Title: Cend1 – Cell cycle exit and neuronal differentiation protein 1, Mus musculus

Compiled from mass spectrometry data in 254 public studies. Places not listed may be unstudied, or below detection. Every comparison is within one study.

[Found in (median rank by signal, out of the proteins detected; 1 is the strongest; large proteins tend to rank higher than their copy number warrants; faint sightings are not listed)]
* cultured hippocampal neurons — rank 56 of 4400 (1 study)
* brainstem — rank 230 of 5000 (2 studies, 140 to 320)
* dorsal root ganglion — rank 290 of 7900 (3 studies, 240 to 560)
* striatum — rank 240 of 4500 (9 studies, middle half 120 to 360)
* astrocytes — rank 290 of 6200 (1 study)
* hypothalamus — rank 240 of 3900 (9 studies, middle half 150 to 670)
* frontal cortex — rank 210 of 2800 (2 studies, 15 to 400)
* motor cortex — rank 200 of 2100 (1 study)
* circle of Willis — rank 270 of 4000 (1 study)
* cerebellum — rank 280 of 3400 (11 studies, middle half 150 to 440)
* hippocampal CA pyramidal cell layer — rank 300 of 3800 (1 study)
* dentate gyrus granule cell layer — rank 310 of 3700 (1 study)
* medial prefrontal cortex — rank 260 of 2400 (1 study)
* spinal cord — rank 310 of 3300 (5 studies, 97 to 1100)
* ventral tegmental area — rank 320 of 3200 (1 study)
* olfactory bulb — rank 330 of 3200 (2 studies, 130 to 520)
* hippocampal neurons — rank 560 of 8000 (1 study)
* cerebral cortex — rank 520 of 4500 (15 studies, middle half 200 to 730)
* hippocampus — rank 500 of 4100 (45 studies, middle half 240 to 990)
* Purkinje cells — rank 410 of 2600 (1 study)
* thalamus — rank 760 of 8800 (1 study)
* nucleus accumbens — rank 330 of 1700 (2 studies, 270 to 390)
* brain — rank 560 of 4700 (42 studies, middle half 280 to 980)
* prefrontal cortex — rank 670 of 5600 (4 studies, 360 to 2500)
* forebrain — rank 660 of 4700 (2 studies, 260 to 1100)
* cortex — rank 510 of 2500 (5 studies, 210 to 650)
* cortical neurons — rank 830 of 5500 (7 studies, 340 to 3600)
* Neuro-2a cells — rank 840 of 5200 (4 studies, 380 to 3500)
* brain interstitial fluid — rank 270 of 510 (1 study)
* forebrain excitatory neurons — rank 900 of 4700 (1 study)
* mixed forebrain culture — rank 850 of 3300 (1 study)
* primary neurons — rank 1100 of 5000 (2 studies, 490 to 1600)
* cortico-hippocampal neurons — rank 1100 of 3800 (1 study)
* retina — rank 960 of 3000 (14 studies, middle half 600 to 1200)
* hippocampal graft (Homo sapiens with Mus musculus) — rank 1500 of 7600 (1 study)
* corpus callosum — rank 1300 of 5100 (2 studies, 150 to 2400)
* sciatic nerve — rank 1500 of 6400 (5 studies, 580 to 2700)
* cortical GFP-negative cells — rank 1300 of 4700 (1 study)
* brain endothelial cells — rank 1300 of 3700 (4 studies, 670 to 2000)
* cerebrospinal fluid — rank 1100 of 2500 (2 studies)
* flexor digitorum brevis muscle — rank 1100 of 1700 (1 study)
* cortical cultures — rank 1700 of 4200 (1 study)
* cortical cultures (Mus musculus with Human alphaherpesvirus 1) — rank 1900 of 4100 (1 study)
* aorta — rank 1300 of 1900 (1 study)
* GT1-7 cells — rank 1800 of 3700 (1 study)
* neural retina — rank 2300 of 6200 (2 studies, 2200 to 2500)
* brown adipose tissue — rank 2000 of 4700 (3 studies, 1700 to 2700)
* embryonic cerebral cortex — rank 2800 of 6200 (2 studies, 2400 to 3200)
* embryo head — rank 3100 of 7400 (1 study)
* heart — rank 2500 of 4600 (2 studies, 2000 to 3000)
* cardiomyocytes — rank 2700 of 5500 (1 study)
* microglia — rank 3100 of 6700 (4 studies, 1700 to 4100)
* cortical neurons (Mus musculus with West Nile virus) — rank 2700 of 4800 (1 study)
* lung tumor — rank 3000 of 4400 (1 study)
* NSC-34 cells — rank 3600 of 6300 (1 study)
* subcutaneous adipose tissue — rank 4500 of 8700 (1 study)
* mammary xenograft tumor (Homo sapiens with Mus musculus) — rank 4700 of 8300 (1 study)
* embryonic stem cells — rank 4400 of 7200 (1 study)
* colon — rank 5100 of 8200 (2 studies, 4200 to 5900)
* spermatogonia — rank 5000 of 7300 (1 study)
* intestine — rank 5400 of 8000 (1 study)
* embryonic fibroblasts — rank 5800 of 9000 (1 study)

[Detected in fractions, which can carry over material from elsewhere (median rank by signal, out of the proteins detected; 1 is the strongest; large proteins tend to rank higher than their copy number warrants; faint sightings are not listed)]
* brain, mitochondrial-derived vesicles — rank 22 of 330 (1 study)
* striatum, synaptosomes — rank 120 of 7800 (1 study)
* inferior colliculus, synaptosome-enriched P2 fraction — rank 98 of 4700 (1 study)
* brain and spinal cord, myelin — rank 100 of 4400 (1 study)
* prefrontal cortex, synaptic membranes — rank 92 of 3100 (1 study)
* hippocampus, synaptic membranes — rank 110 of 2900 (1 study)
* hippocampus, P2 membrane fraction — rank 120 of 2900 (1 study)
* cortical neuron soma, soma — rank 190 of 5800 (1 study)
* striatum, synaptic membranes — rank 140 of 2700 (2 studies, 130 to 150)
* hippocampus, synaptosomes — rank 190 of 4800 (5 studies, 49 to 360)
* cerebellum, synaptic membranes — rank 150 of 3000 (1 study)
* hippocampus, autophagic vesicles — rank 130 of 1800 (1 study)
* cerebral cortex, synaptosomes — rank 240 of 6400 (2 studies, 190 to 300)
* brain, mitochondria — rank 210 of 2400 (3 studies, 74 to 230)
* sciatic nerve, myelin — rank 150 of 1000 (1 study)
* brain, synaptosomes — rank 210 of 1800 (1 study)
* brain, myelin — rank 130 of 600 (4 studies, 96 to 150)
* synaptosomes — rank 280 of 2300 (2 studies, 200 to 350)
* brain, synaptic vesicles — rank 350 of 3100 (1 study)
* striatum, crude synaptosomes — rank 200 of 830 (1 study)
* cerebral cortex, synaptic membranes — rank 240 of 1100 (1 study)
* cerebral cortex, synaptoneurosomes — rank 550 of 5500 (2 studies, 110 to 1000)
* striatum, synaptic mitochondria — rank 240 of 1000 (1 study)
* forebrain, integral membranes — rank 340 of 1900 (1 study)
* cortical neuron neurites, neurites — rank 570 of 4500 (1 study)
* spinal cord, insoluble fraction — rank 600 of 3800 (1 study)
* cerebral cortex, cytosol — rank 900 of 8200 (1 study)
* striatum synaptosomes, synaptosomes — rank 560 of 2500 (1 study)
* hippocampus, FACS-sorted mossy fiber synaptosomes — rank 560 of 2400 (1 study)
* brain, membranes — rank 780 of 3900 (3 studies, 600 to 970)
* frontal cortex, synaptosomes — rank 860 of 3000 (1 study)
* hippocampus, cytosol — rank 1400 of 7800 (1 study)

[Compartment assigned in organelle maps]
* mitochondrion (UniProt gives membrane) — cortical neurons, primary neurons

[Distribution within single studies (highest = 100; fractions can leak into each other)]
* cerebellum 100, telencephalon 92, spleen 23, lung 22, down to liver 16
* brain 100, kidney 3, liver 3
* brain 100, liver 8, kidney 6
* brain 100, large intestine 2, heart 1, subcutaneous white adipose tissue 1, down to lung 1
* dorsal spinal cord 100, dorsal root ganglion 49, sciatic nerve 8, paw skin 1

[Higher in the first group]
* cortex and hippocampus of mouse brain; Lamp2a knockout vs wild type: 1.5-fold (n=3)
* brain of C57BL/6J mice; 4 weeks vs 1 week of age: 3.9-fold (n=9)
* crude mitochondrial fraction from brown adipose tissue of adult mice; cold (6 °C) for 3 days vs thermoneutrality (30 °C): quantified only in cold 3 d (n=3)
* crude mitochondrial fraction from brown adipose tissue of adult mice; cold (6 °C) for 7 days vs thermoneutrality (30 °C): quantified only in cold 7 d (n=3)
* brown adipose tissue of adult mice; germline Ucp1 knockout vs wild type: 1.5-fold (n=8)
* kidney of C57BL/6J mice; 4 weeks vs 1 week of age: 1.6-fold (n=10)
* neural retina of mice; AdipoR1 knockout vs wild type: 1.5-fold (n=6)
* sciatic nerve of 12-week-old female mice; spared nerve injury vs sham surgery, 7 days after: 1.7-fold (n=6)
* sciatic nerve of 4-week-old male mice; spared nerve injury vs sham surgery, 7 days after: 2-fold (n=6)
* subcutaneous white adipose tissue of male C57BL/6J mice; cold (5 °C) vs thermoneutral (30 °C), 3 weeks: 2-fold (n=5)

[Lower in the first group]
* aorta arch of adult male Ldlr-/- mice; high-fat diet vs normal chow diet: 2-fold (n=5)
* cerebral cortex of 10-day-old mice; Pex2 knockout vs control: 1.6-fold (n=5)
* cerebral cortex of 6-week-old male mice; 7-nitroindazole vs untreated, in Cntnap2 knockout: 1.6-fold (n=4)
* cranial motor neurons induced from mouse embryonic stem cells; cyclopiazonic acid (36 h) vs untreated: 2-fold (n=2)

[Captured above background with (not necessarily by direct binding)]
* streptavidin pull-downs from L3-L5 dorsal root ganglia of adult mice fed biotin water; Advillin-Cre TurboID vs Cre-negative control, both given biotin water: 9.4-fold (n=8)
* streptavidin pull-downs from plantar paw skin of adult mice fed biotin water; Advillin-Cre TurboID vs Cre-negative control, both given biotin water: quantified only in TurboID peripheral terminals (n=9)

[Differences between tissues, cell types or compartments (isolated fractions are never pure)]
* Mus musculus brain; MDVs vs parental mitochondria, PINK1 wild-type: 11-fold higher (n=3)
* Mus musculus brain; MDVs vs parental mitochondria, PINK1 knockout: 29-fold higher (n=3)
* Mus musculus; brain capillary fraction vs whole brain lysate: 10-fold lower (n=4)
* Mus musculus; isolated brain endothelial cells vs full brain tissue: 3.7-fold lower (n=4)
* Mus musculus; GFP-positive interneurons vs GFP-negative cells, both sham: 1.6-fold higher (n=6)
* Mus musculus; dorsal spinal cord vs dorsal root ganglia: 2-fold higher (n=6)
* Mus musculus; kidney vs brain: 30-fold lower (n=2)
* Mus musculus; kidney vs brain: 16-fold lower (n=2)
* Mus musculus; liver vs brain: 31-fold lower (n=2)
* Mus musculus; liver vs brain: 13-fold lower (n=2)
* mouse neural stem cells; nucleus vs whole cell input: 1.7-fold lower (n=4)

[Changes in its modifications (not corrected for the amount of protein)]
* S90 phosphorylation (Q9JKC6): ULK1/ULK2 double knockout mouse embryonic fibroblasts; HBSS starvation (1 h) vs fed DMEM, in ULK1-re-expressing cells: 2.5-fold lower (n=5)
* T44 phosphorylation (Q9JKC6): cultured hippocampal neurons from mouse embryos (DIV21); high KCl (56 mM, 5 min) vs low KCl (5.6 mM, 5 min): 2.9-fold higher (n=4)